# ITGA5 Integrin alpha-5, Bos taurus [Q27977]

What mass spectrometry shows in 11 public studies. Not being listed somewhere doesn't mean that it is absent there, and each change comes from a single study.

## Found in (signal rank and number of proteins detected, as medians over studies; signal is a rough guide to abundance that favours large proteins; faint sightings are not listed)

* myoblasts; #250 of 4800 (1 study)
* granulosa cells; #590 of 4100 (1 study)
* MDBK cells; #620 of 3100 (1 study)
* blastocyst; #620 of 2200 (2 studies, 470 to 770)
* MDBK cells (Bos taurus with Caprine alphaherpesvirus 1); #790 of 3100 (1 study)
* corpus luteum; #590 of 1700 (1 study)
* peripheral blood lymphocytes; #920 of 1900 (1 study)
* soft palate epithelial cells (Bos taurus with Foot-and-mouth disease virus); #1100 of 2400 (1 study)

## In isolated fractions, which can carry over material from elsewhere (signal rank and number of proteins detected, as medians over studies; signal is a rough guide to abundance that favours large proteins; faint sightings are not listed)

* BL20 cells, extracellular vesicles (Bos taurus with Theileria annulata); #41 of 810 (1 study)

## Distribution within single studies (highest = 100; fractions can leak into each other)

* endometrium decellularized extracellular matrix 100, oviduct decellularized extracellular matrix 57, ovarian medulla decellularized extracellular matrix 22

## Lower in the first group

* estrous cycle day 8-12 vs day 5-7, in corpus luteum of German Fleckvieh dairy cows: 2.5× (n=8)
* heat inactivation after EV depletion vs no heat inactivation, in small extracellular vesicles isolated by ultracentrifugation from foetal bovine serum: 4.1× (n=3)
* heat inactivation after EV depletion vs heat inactivation before EV depletion, in small extracellular vesicles isolated by ultracentrifugation from foetal bovine serum: 9.9× (n=3)
* conventional differentiation medium vs undifferentiated myoblasts in myoblast medium, in primary bovine myoblast lines derived from skeletal muscle and expanded in culture: 2.4× (n=2)